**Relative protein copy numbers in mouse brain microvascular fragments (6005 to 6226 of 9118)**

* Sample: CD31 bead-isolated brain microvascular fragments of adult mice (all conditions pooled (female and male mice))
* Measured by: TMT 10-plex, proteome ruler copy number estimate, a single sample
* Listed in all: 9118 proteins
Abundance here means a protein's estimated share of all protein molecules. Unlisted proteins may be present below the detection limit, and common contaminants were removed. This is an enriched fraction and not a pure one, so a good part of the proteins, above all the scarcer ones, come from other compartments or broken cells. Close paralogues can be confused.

* F8a1 40-kDa huntingtin-associated protein [Q00558]: 4.8 ppm, usual location: cytoplasm and nucleus
* Zgpat Zinc finger CCCH-type with G patch domain-containing protein [Q8VDM1]: 4.8 ppm, usual location: nucleus
* Prom1 prominin 1 [ENSMUSP00000084707.5]: 4.8 ppm
* Nat9 Alpha/beta-tubulin-N-acetyltransferase 9 [Q3UG98]: 4.8 ppm
* Nacc1 Nucleus accumbens-associated protein 1 [Q7TSZ8]: 4.8 ppm, usual location: nucleus and cytoplasm
* Hdac6 histone deacetylase 6 [ENSMUSP00000121653.2]: 4.8 ppm
* Lurap1l Leucine rich adaptor protein 1-like [Q8K2P1]: 4.8 ppm
* Haus4 HAUS augmin-like complex subunit 4 [Q8BFT2]: 4.8 ppm, usual location: cytoplasm and cytoskeleton
* Sirpa Tyrosine-protein phosphatase non-receptor type substrate 1 [P97797]: 4.8 ppm, usual location: membrane
* Smpdl3b Acid sphingomyelinase-like phosphodiesterase 3b [P58242]: 4.8 ppm, usual location: secreted and cell membrane
* Setd1a Histone-lysine N-methyltransferase SETD1A [E9PYH6]: 4.8 ppm, usual location: nucleus and chromosome
* Zbtb14 Zinc finger and BTB domain-containing protein 14 [Q08376]: 4.8 ppm, usual location: nucleus
* Rapgef5 Rap guanine nucleotide exchange factor 5 [Q8C0Q9]: 4.8 ppm, usual location: nucleus
* Acd Adrenocortical dysplasia protein [Q5EE38]: 4.8 ppm, usual location: nucleus and chromosome
* Mbd1 methyl-CpG binding domain protein 1 [ENSMUSP00000095137.4]: 4.7 ppm
* Abhd15 Protein ABHD15 [Q5F2F2]: 4.7 ppm, usual location: secreted
* Pik3ca Phosphatidylinositol 4,5-bisphosphate 3-kinase catalytic subunit alpha isoform [P42337]: 4.7 ppm
* Pcf11 Pre-mRNA cleavage complex 2 protein Pcf11 [G3X9Z4]: 4.7 ppm, usual location: nucleus
* Pex2 peroxisomal biogenesis factor 2 [ENSMUSP00000059415.5]: 4.7 ppm
* Tmem63b Mechanosensitive cation channel TMEM63B [Q3TWI9]: 4.7 ppm, usual location: cell membrane and endoplasmic reticulum
* Tmem135 Transmembrane protein 135 [Q9CYV5]: 4.7 ppm, usual location: mitochondrion and peroxisome
* Camlg Guided entry of tail-anchored proteins factor CAMLG [P49070]: 4.7 ppm, usual location: endoplasmic reticulum
* Usp48 Ubiquitin carboxyl-terminal hydrolase 48 [Q3V0C5]: 4.7 ppm, usual location: cytoplasm and nucleus
* Spata6 spermatogenesis associated 6 [ENSMUSP00000081383.4]: 4.7 ppm
* Fhip1b FHF complex subunit HOOK interacting protein 1B [ENSMUSP00000045084.8]: 4.7 ppm
* Cep170 centrosomal protein 170 [ENSMUSP00000059562.7]: 4.7 ppm
* Mtatp8 ATP synthase F(0) complex subunit 8 [P03930]: 4.7 ppm, usual location: mitochondrion
* Msmo1 Methylsterol monooxygenase 1 [Q9CRA4]: 4.7 ppm, usual location: endoplasmic reticulum
* Syvn1 synovial apoptosis inhibitor 1, synoviolin [ENSMUSP00000025723.9]: 4.7 ppm
* Snupn Snurportin-1 [Q80W37]: 4.7 ppm, usual location: nucleus and cytoplasm
* Mef2c myocyte enhancer factor 2C [ENSMUSP00000142714.2]: 4.7 ppm
* Fam120c Constitutive coactivator of PPAR-gamma-like protein 2 [Q8C3F2]: 4.7 ppm
* Acaca Acetyl-CoA carboxylase 1 [Q5SWU9]: 4.7 ppm, usual location: cytoplasm and cytosol
* Tcaf1 TRPM8 channel-associated factor 1 [Q8BNE1]: 4.7 ppm, usual location: cell membrane
* Kif16b Kinesin-like protein KIF16B [B1AVY7]: 4.7 ppm, usual location: cytoplasm and cytoskeleton
* Rhof Rho-related GTP-binding protein RhoF [Q8BYP3]: 4.7 ppm, usual location: cell membrane and cytoplasm
* Hk2 hexokinase 2 [ENSMUSP00000125986.2]: 4.7 ppm
* Hace1 E3 ubiquitin-protein ligase HACE1 [Q3U0D9]: 4.7 ppm, usual location: Golgi and cytoplasm
* Las1l Ribosomal biogenesis protein LAS1L [A2BE28]: 4.7 ppm, usual location: nucleus and nucleolus
* Dpcd Protein DPCD [Q8BPA8]: 4.7 ppm
* Amz2 Archaemetzincin-2 [Q400C8]: 4.7 ppm
* Lcp2 Lymphocyte cytosolic protein 2 [Q60787]: 4.7 ppm, usual location: cytoplasm
* Lrch3 leucine-rich repeats and calponin homology (CH) domain containing 3 [ENSMUSP00000126964.2]: 4.7 ppm
* Psd2 PH and SEC7 domain-containing protein 2 [Q6P1I6]: 4.7 ppm, usual location: cell membrane and cell projection
* Nfatc2 Nuclear factor of activated T-cells, cytoplasmic 2 [Q60591]: 4.7 ppm, usual location: cytoplasm and nucleus
* B9d2 B9 domain-containing protein 2 [Q3UK10]: 4.7 ppm, usual location: cytoplasm and cytoskeleton
* Zic2 zinc finger protein of the cerebellum 2 [ENSMUSP00000075283.6]: 4.7 ppm
* Alg12 asparagine-linked glycosylation 12 (alpha-1,6-mannosyltransferase) [ENSMUSP00000043480.9]: 4.7 ppm
* Urm1 Ubiquitin-related modifier 1 [Q9D2P4]: 4.7 ppm, usual location: cytoplasm
* Brpf1 bromodomain and PHD finger containing, 1 [ENSMUSP00000144804.2]: 4.7 ppm
* Zbtb38 zinc finger and BTB domain containing 38 [ENSMUSP00000091315.3]: 4.7 ppm
* Xrn1 5'-3' exoribonuclease 1 [ENSMUSP00000140278.2]: 4.7 ppm
* Atp1a4 Sodium/potassium-transporting ATPase subunit alpha-4 [Q9WV27]: 4.6 ppm, usual location: cell membrane
* Fn1 fibronectin 1 [ENSMUSP00000140471.2]: 4.6 ppm
* Bmal1 Basic helix-loop-helix ARNT-like protein 1 [Q9WTL8]: 4.6 ppm, usual location: nucleus and cytoplasm
* Eif2s3x Eukaryotic translation initiation factor 2 subunit 3, X-linked [Q9Z0N1]: 4.6 ppm, usual location: cytoplasm and cytosol
* Mfap3 microfibrillar-associated protein 3 [ENSMUSP00000020830.8]: 4.6 ppm
* Med11 Mediator of RNA polymerase II transcription subunit 11 [Q9D8C6]: 4.6 ppm, usual location: nucleus
* Kcna3 Potassium voltage-gated channel subfamily A member 3 [P16390]: 4.6 ppm, usual location: cell membrane
* Tex10 Testis-expressed protein 10 [Q3URQ0]: 4.6 ppm, usual location: nucleus and nucleolus
* Pmvk phosphomevalonate kinase [ENSMUSP00000103033.2]: 4.6 ppm
* Ate1 arginyltransferase 1 [ENSMUSP00000148888.2]: 4.6 ppm
* Miga2 Mitoguardin 2 [Q8BK03]: 4.6 ppm, usual location: mitochondrion
* Smyd3 Histone-lysine N-methyltransferase SMYD3 [Q9CWR2]: 4.6 ppm, usual location: cytoplasm and nucleus
* Prr5l Proline-rich protein 5-like [A2AVJ5]: 4.6 ppm
* Plekhg1 pleckstrin homology domain containing, family G (with RhoGef domain) member 1 [ENSMUSP00000040495.7]: 4.6 ppm
* Trip11 thyroid hormone receptor interactor 11 [ENSMUSP00000021605.8]: 4.6 ppm
* Kank1 KN motif and ankyrin repeat domains 1 [E9Q238]: 4.6 ppm, usual location: cytoplasm and cell cortex
* Fbxo28 F-box only protein 28 [Q8BIG4]: 4.6 ppm, usual location: chromosome and centromere
* Rrp8 Ribosomal RNA-processing protein 8 [Q9DB85]: 4.6 ppm, usual location: nucleus and nucleolus
* Itga7 integrin alpha 7 [ENSMUSP00000096712.3]: 4.6 ppm
* Pde3b phosphodiesterase 3B, cGMP-inhibited [ENSMUSP00000032909.9]: 4.6 ppm
* Angel2 Protein angel homolog 2 [Q8K1C0]: 4.6 ppm
* Lrrc58 Leucine-rich repeat-containing protein 58 [Q3UGP9]: 4.6 ppm
* Utp4 U3 small nucleolar RNA-associated protein 4 homolog [Q8R2N2]: 4.6 ppm, usual location: nucleus and nucleolus
* Sh2b1 SH2B adapter protein 1 [Q91ZM2]: 4.6 ppm, usual location: cytoplasm and membrane
* Slc9a9 Sodium/hydrogen exchanger 9 [Q8BZ00]: 4.6 ppm, usual location: late endosome membrane and cell membrane
* Plekho2 Pleckstrin homology domain-containing family O member 2 [Q8K124]: 4.6 ppm
* Naif1 Nuclear apoptosis-inducing factor 1 [Q6PFD7]: 4.6 ppm, usual location: nucleus
* Brd4 bromodomain containing 4 [ENSMUSP00000155477.2]: 4.6 ppm
* Rps10 Small ribosomal subunit protein eS10 [P63325]: 4.6 ppm, usual location: cytoplasm and nucleus
* Ngp Neutrophilic granule protein [O08692]: 4.6 ppm, usual location: secreted and cytoplasmic granule
* Tyk2 Non-receptor tyrosine-protein kinase TYK2 [Q9R117]: 4.6 ppm
* Wiz widely-interspaced zinc finger motifs [ENSMUSP00000126253.4]: 4.6 ppm
* Uhrf1bp1 UHRF1 (ICBP90) binding protein 1 [ENSMUSP00000110499.2]: 4.5 ppm
* Gatad1 GATA zinc finger domain-containing protein 1 [Q920S3]: 4.5 ppm, usual location: nucleus
* Ifi204 Interferon-activable protein 204 [P0DOV2]: 4.5 ppm, usual location: nucleus and nucleolus
* App Amyloid-beta precursor protein [P12023]: 4.5 ppm, usual location: cell membrane and membrane
* Ighm immunoglobulin heavy constant mu [ENSMUSP00000100222.2]: 4.5 ppm
* Sipa1l2 signal-induced proliferation-associated 1 like 2 [ENSMUSP00000148557.2]: 4.5 ppm
* Rab20 Ras-related protein Rab-20 [P35295]: 4.5 ppm, usual location: cytoplasmic vesicle and phagosome
* Pth1r Parathyroid hormone/parathyroid hormone-related peptide receptor [P41593]: 4.5 ppm, usual location: cell membrane
* Bnip3 BCL2/adenovirus E1B interacting protein 3 [ENSMUSP00000148170.2]: 4.5 ppm
* Rbm7 RNA-binding protein 7 [Q9CQT2]: 4.5 ppm, usual location: nucleus and nucleoplasm
* Parm1 Prostate androgen-regulated mucin-like protein 1 homolog [Q923D3]: 4.5 ppm, usual location: cell membrane and Golgi
* Man2b2 Epididymis-specific alpha-mannosidase [O54782]: 4.5 ppm, usual location: secreted
* Pip4p2 Type 2 phosphatidylinositol 4,5-bisphosphate 4-phosphatase [Q9CZX7]: 4.5 ppm, usual location: late endosome membrane and lysosome
* Kif21a Kinesin-like protein KIF21A [Q9QXL2]: 4.5 ppm, usual location: cytoplasm and cytoskeleton
* Plxna2 Plexin-A2 [P70207]: 4.5 ppm, usual location: cell membrane
* Nprl3 nitrogen permease regulator-like 3 [ENSMUSP00000105016.3]: 4.5 ppm
* Dcaf13 DDB1- and CUL4-associated factor 13 [Q6PAC3]: 4.5 ppm, usual location: nucleus and nucleolus
* Ptk7 Inactive tyrosine-protein kinase 7 [Q8BKG3]: 4.5 ppm, usual location: membrane and cell junction
* Clasrp CLK4-associating serine/arginine rich protein [Q8CFC7]: 4.5 ppm, usual location: nucleus and nucleoplasm
* Usp22 Ubiquitin carboxyl-terminal hydrolase 22 [Q5DU02]: 4.5 ppm, usual location: nucleus and cytoplasm
* Kctd21 potassium channel tetramerisation domain containing 21 [ENSMUSP00000051316.6]: 4.5 ppm
* Ninj1 ninjurin 1 [ENSMUSP00000121186.2]: 4.5 ppm
* Kmt2d lysine (K)-specific methyltransferase 2D [ENSMUSP00000023741.9]: 4.5 ppm
* Lmo7 LIM domain only 7 [ENSMUSP00000097910.4]: 4.5 ppm
* Kdm6a Lysine-specific demethylase 6A [O70546]: 4.5 ppm, usual location: nucleus
* Synm Synemin [Q70IV5]: 4.5 ppm, usual location: cytoplasm and cytoskeleton
* Cyp27a1 Sterol 26-hydroxylase, mitochondrial [Q9DBG1]: 4.5 ppm, usual location: mitochondrion
* Olfm3 Noelin-3 [P63056]: 4.5 ppm, usual location: secreted and synapse
* Mapk7 Mitogen-activated protein kinase 7 [Q9WVS8]: 4.5 ppm, usual location: cytoplasm and nucleus
* Agpat2 1-acyl-sn-glycerol-3-phosphate acyltransferase beta [Q8K3K7]: 4.5 ppm, usual location: endoplasmic reticulum
* Cdyl2 Chromodomain Y-like protein 2 [Q9D5D8]: 4.5 ppm, usual location: nucleus
* Creld2 Protein disulfide isomerase Creld2 [Q9CYA0]: 4.5 ppm, usual location: endoplasmic reticulum
* Ercc1 DNA excision repair protein ERCC-1 [P07903]: 4.4 ppm, usual location: nucleus
* Ddx31 ATP-dependent DNA helicase DDX31 [Q6NZQ2]: 4.4 ppm, usual location: nucleus and nucleolus
* Rsrc2 arginine/serine-rich coiled-coil 2 [ENSMUSP00000138691.2]: 4.4 ppm
* Bfar bifunctional apoptosis regulator [ENSMUSP00000023365.7]: 4.4 ppm
* Pacs2 Phosphofurin acidic cluster sorting protein 2 [Q3V3Q7]: 4.4 ppm, usual location: endoplasmic reticulum and mitochondrion
* Ccm2l cerebral cavernous malformation 2-like [ENSMUSP00000158754.2]: 4.4 ppm
* Ankrd27 Ankyrin repeat domain-containing protein 27 [Q3UMR0]: 4.4 ppm, usual location: early endosome and late endosome
* Kcnn2 potassium intermediate/small conductance calcium-activated channel, subfamily N, member 2 [ENSMUSP00000129659.2]: 4.4 ppm
* Osbp2 oxysterol binding protein 2 [ENSMUSP00000100015.4]: 4.4 ppm
* Klhl5 kelch-like 5 [ENSMUSP00000144976.2]: 4.4 ppm
* Daglb Diacylglycerol lipase-beta [Q91WC9]: 4.4 ppm, usual location: cell membrane
* Casp9 Caspase-9 [Q8C3Q9]: 4.4 ppm
* Sft2d3 Vesicle transport protein SFT2C [Q9CSV6]: 4.4 ppm, usual location: membrane
* Mroh1 Maestro heat-like repeat-containing protein family member 1 [E0CZ22]: 4.4 ppm, usual location: lysosome
* Nsun5 28S rRNA (cytosine-C(5))-methyltransferase [Q8K4F6]: 4.4 ppm, usual location: nucleus and nucleolus
* Optn Optineurin [Q8K3K8]: 4.4 ppm, usual location: cytoplasm and perinuclear region
* Sphk2 Sphingosine kinase 2 [Q9JIA7]: 4.4 ppm, usual location: lysosome and cytoplasm
* Aass Alpha-aminoadipic semialdehyde synthase, mitochondrial [Q99K67]: 4.4 ppm, usual location: mitochondrion
* Nacc2 Nucleus accumbens-associated protein 2 [Q9DCM7]: 4.4 ppm, usual location: nucleus
* Tram1 Translocating chain-associated membrane protein 1 [Q91V04]: 4.4 ppm, usual location: endoplasmic reticulum
* Rfc5 Replication factor C subunit 5 [Q9D0F6]: 4.4 ppm, usual location: nucleus
* Msl2 E3 ubiquitin-protein ligase MSL2 [Q69ZF8]: 4.4 ppm, usual location: nucleus and chromosome
* Rrp1b Ribosomal RNA processing protein 1 homolog B [Q91YK2]: 4.4 ppm, usual location: nucleus and nucleolus
* Snx30 Sorting nexin-30 [Q8CE50]: 4.4 ppm, usual location: early endosome membrane
* Paxbp1 PAX3- and PAX7-binding protein 1 [P58501]: 4.4 ppm, usual location: nucleus
* Deptor DEP domain containing MTOR-interacting protein [ENSMUSP00000098225.5]: 4.4 ppm
* Nfasc Neurofascin [Q810U3]: 4.4 ppm, usual location: cell membrane
* Nlk Serine/threonine-protein kinase NLK [O54949]: 4.4 ppm, usual location: nucleus and cytoplasm
* Wdr43 WD repeat-containing protein 43 [Q6ZQL4]: 4.4 ppm, usual location: nucleus and nucleolus
* Cttnbp2 Cortactin-binding protein 2 [B9EJA2]: 4.4 ppm, usual location: cytoplasm and cell cortex
* Peli2 pellino 2 [ENSMUSP00000159539.1]: 4.4 ppm
* Coq6 Ubiquinone biosynthesis monooxygenase COQ6, mitochondrial [Q8R1S0]: 4.4 ppm, usual location: mitochondrion and Golgi
* Nsmce3 Non-structural maintenance of chromosomes element 3 homolog [Q9CPR8]: 4.4 ppm, usual location: cytoplasm and nucleus
* Col4a2 Collagen alpha-2(IV) chain [P08122]: 4.4 ppm, usual location: secreted and extracellular space
* Ppp6r2 protein phosphatase 6, regulatory subunit 2 [ENSMUSP00000086167.4]: 4.4 ppm
* Ncoa3 nuclear receptor coactivator 3 [ENSMUSP00000104875.2]: 4.4 ppm
* Tab1 TGF-beta-activated kinase 1 and MAP3K7-binding protein 1 [Q8CF89]: 4.4 ppm, usual location: cytoplasm and cytosol
* Coq10a coenzyme Q10A [ENSMUSP00000151609.2]: 4.4 ppm
* Tdp1 tyrosyl-DNA phosphodiesterase 1 [ENSMUSP00000021594.5]: 4.4 ppm
* Fbh1 F-box DNA helicase 1 [Q8K2I9]: 4.3 ppm, usual location: nucleus and chromosome
* Elmo3 engulfment and cell motility 3 [ENSMUSP00000148820.2]: 4.3 ppm
* Sacs sacsin [ENSMUSP00000113377.2]: 4.3 ppm
* Mfsd8 Major facilitator superfamily domain-containing protein 8 [Q8BH31]: 4.3 ppm, usual location: endosome membrane and lysosome
* Yju2 Splicing factor YJU2 [Q9D6J3]: 4.3 ppm, usual location: nucleus
* Plg Plasminogen [P20918]: 4.3 ppm, usual location: secreted
* Btk Tyrosine-protein kinase BTK [P35991]: 4.3 ppm, usual location: cytoplasm and cell membrane
* Ddx49 Probable ATP-dependent RNA helicase DDX49 [Q4FZF3]: 4.3 ppm, usual location: nucleus and nucleolus
* Spata13 spermatogenesis associated 13 [ENSMUSP00000022566.8]: 4.3 ppm
* Dido1 Death-inducer obliterator 1 [Q8C9B9]: 4.3 ppm, usual location: cytoplasm and nucleus
* Cir1 Corepressor interacting with RBPJ 1 [Q9DA19]: 4.3 ppm, usual location: nucleus and cytoplasm
* Hpgd 15-hydroxyprostaglandin dehydrogenase [NAD(+)] [Q8VCC1]: 4.3 ppm, usual location: cytoplasm
* Cobll1 Cobl-like 1 [ENSMUSP00000115065.2]: 4.3 ppm
* LRWD1 Leucine-rich repeat and WD repeat-containing protein 1 [Q8BUI3]: 4.3 ppm, usual location: nucleus and chromosome
* Ctnnbip1 Beta-catenin-interacting protein 1 [Q9JJN6]: 4.3 ppm, usual location: cytoplasm and nucleus
* Ddx55 DEAD box helicase 55 [ENSMUSP00000107065.2]: 4.3 ppm
* Trim44 tripartite motif-containing 44 [ENSMUSP00000116958.2]: 4.3 ppm
* Ube2e1 ubiquitin-conjugating enzyme E2E 1 [ENSMUSP00000153693.2]: 4.3 ppm
* Grm7 Metabotropic glutamate receptor 7 [Q68ED2]: 4.3 ppm, usual location: cell membrane
* Chd2 Chromodomain-helicase-DNA-binding protein 2 [E9PZM4]: 4.3 ppm, usual location: nucleus
* Ddx24 DEAD box helicase 24 [ENSMUSP00000152206.2]: 4.3 ppm
* Ccdc61 Centrosomal protein CCDC61 [Q3UJV1]: 4.3 ppm, usual location: cytoplasm and cytoskeleton
* Dis3l DIS3-like exonuclease 1 [Q8C0S1]: 4.3 ppm, usual location: cytoplasm
* Slc6a8 solute carrier family 6 (neurotransmitter transporter, creatine), member 8 [ENSMUSP00000126076.3]: 4.3 ppm
* Ap5m1 adaptor-related protein complex 5, mu 1 subunit [ENSMUSP00000046536.5]: 4.3 ppm
* Kctd2 potassium channel tetramerisation domain containing 2 [ENSMUSP00000099324.4]: 4.3 ppm
* Maf1 MAF1 homolog, negative regulator of RNA polymerase III [ENSMUSP00000124110.3]: 4.3 ppm
* Fgfr1op2 FGFR1 oncogene partner 2 homolog [Q9CRA9]: 4.3 ppm, usual location: cytoplasm
* Zftraf1 Zinc finger TRAF-type-containing protein 1 [P0DW87]: 4.3 ppm, usual location: cytoplasm and perinuclear region
* Nos1ap Carboxyl-terminal PDZ ligand of neuronal nitric oxide synthase protein [Q9D3A8]: 4.3 ppm, usual location: cell projection and filopodium
* Chek2 Serine/threonine-protein kinase Chk2 [Q9Z265]: 4.3 ppm, usual location: nucleus and pml body
* Prrc2b proline-rich coiled-coil 2B [ENSMUSP00000064892.9]: 4.3 ppm
* Rdh12 retinol dehydrogenase 12 [ENSMUSP00000112543.2]: 4.3 ppm
* Atg13 Autophagy-related protein 13 [Q91YI1]: 4.3 ppm, usual location: cytoplasm and cytosol
* Rrp12 RRP12-like protein [Q6P5B0]: 4.3 ppm, usual location: nucleus and nucleolus
* Kdm8 lysine (K)-specific demethylase 8 [ENSMUSP00000114890.2]: 4.3 ppm
* Dnm1 Dynamin-1 [P39053]: 4.3 ppm, usual location: cell membrane and membrane
* Cacna2d2 Voltage-dependent calcium channel subunit alpha-2/delta-2 [Q6PHS9]: 4.3 ppm, usual location: membrane
* Ppfia3 Liprin-alpha-3 [P60469]: 4.3 ppm, usual location: cytoplasm and cytoplasmic vesicle
* Haus3 HAUS augmin-like complex subunit 3 [Q8QZX2]: 4.3 ppm, usual location: cytoplasm and cytoskeleton
* Tbc1d7 TBC1 domain family, member 7 [ENSMUSP00000152208.2]: 4.3 ppm
* Ubtf upstream binding transcription factor, RNA polymerase I [ENSMUSP00000078539.5]: 4.3 ppm
* Mta3 metastasis associated 3 [ENSMUSP00000107971.4]: 4.3 ppm
* Nipbl Nipped-B-like protein [Q6KCD5]: 4.3 ppm, usual location: nucleus and chromosome
* Scnm1 sodium channel modifier 1 [ENSMUSP00000134337.2]: 4.3 ppm
* Tfcp2 Alpha-globin transcription factor CP2 [Q9ERA0]: 4.3 ppm, usual location: nucleus
* Wwp1 NEDD4-like E3 ubiquitin-protein ligase WWP1 [Q8BZZ3]: 4.3 ppm, usual location: cytoplasm and cell membrane
* Dlg2 Disks large homolog 2 [Q91XM9]: 4.3 ppm, usual location: cell membrane and postsynaptic density
* Nectin2 Nectin-2 [P32507]: 4.3 ppm, usual location: cell membrane
* Crtac1 Cartilage acidic protein 1 [Q8R555]: 4.3 ppm, usual location: secreted and extracellular space
* Pik3ap1 Phosphoinositide 3-kinase adapter protein 1 [Q9EQ32]: 4.3 ppm, usual location: cytoplasm and cell membrane
* Slain2 SLAIN motif-containing protein 2 [Q8CI08]: 4.3 ppm, usual location: cytoplasm and cytoskeleton
* Mpdz multiple PDZ domain crumbs cell polarity complex component [ENSMUSP00000122498.3]: 4.3 ppm
* Smc5 Structural maintenance of chromosomes protein 5 [Q8CG46]: 4.3 ppm, usual location: nucleus and chromosome
* Znf800 Zinc finger protein 800 [Q0VEE6]: 4.3 ppm, usual location: nucleus
* Ift81 Intraflagellar transport protein 81 homolog [O35594]: 4.3 ppm, usual location: cell projection and cilium
* Elf1 E74 like ETS transcription factor 1 [ENSMUSP00000153956.2]: 4.3 ppm
* Pum2 pumilio RNA-binding family member 2 [ENSMUSP00000106751.3]: 4.2 ppm
* Mrpl18 Large ribosomal subunit protein uL18m [Q9CQL5]: 4.2 ppm, usual location: mitochondrion
* Tcp11l2 T-complex protein 11-like protein 2 [Q8K1H7]: 4.2 ppm, usual location: cytoplasm and cytoskeleton
* Nedd1 Protein NEDD1 [P33215]: 4.2 ppm, usual location: cytoplasm and cytoskeleton
* Als2cl ALS2 C-terminal like [ENSMUSP00000081989.3]: 4.2 ppm
* Alkbh3 Alpha-ketoglutarate-dependent dioxygenase alkB homolog 3 [Q8K1E6]: 4.2 ppm, usual location: nucleus and cytoplasm
* Ddhd1 DDHD domain containing 1 [ENSMUSP00000084577.6]: 4.2 ppm
* Qsox1 Sulfhydryl oxidase 1 [Q8BND5]: 4.2 ppm, usual location: Golgi and secreted
* Eps15l1 Epidermal growth factor receptor substrate 15-like 1 [Q60902]: 4.2 ppm, usual location: cell membrane and nucleus
* Pdzd2 PDZ domain containing 2 [ENSMUSP00000074788.6]: 4.2 ppm